## MAD2L1 (HORMA domain-containing protein) in Gallus gallus

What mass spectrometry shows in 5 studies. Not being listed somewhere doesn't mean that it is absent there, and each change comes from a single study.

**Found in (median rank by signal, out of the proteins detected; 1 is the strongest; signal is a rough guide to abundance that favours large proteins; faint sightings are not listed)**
midbrain [#1000 of 5800 (1 study)]
chondrogenic micromass culture [#2300 of 5900 (1 study)]
DT40 cells [#2800 of 5100 (2 studies, 1800 to 3800)]
bursa of Fabricius (Gallus gallus with Reticuloendotheliosis virus) [#3600 of 5600 (1 study)]

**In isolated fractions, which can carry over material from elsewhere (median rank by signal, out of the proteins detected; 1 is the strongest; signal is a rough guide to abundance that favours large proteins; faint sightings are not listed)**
DT40 cells, chromatin [#930 of 4200 (1 study)]

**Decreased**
day 15 vs day 1 of chondrogenic culture [chondrogenic micromass cultures from chicken embryonic limb bud chondroprogenitor cells]: 2.5-fold (n=3)
day 6 vs day 1 of chondrogenic culture [chondrogenic micromass cultures from chicken embryonic limb bud chondroprogenitor cells]: 2-fold (n=3)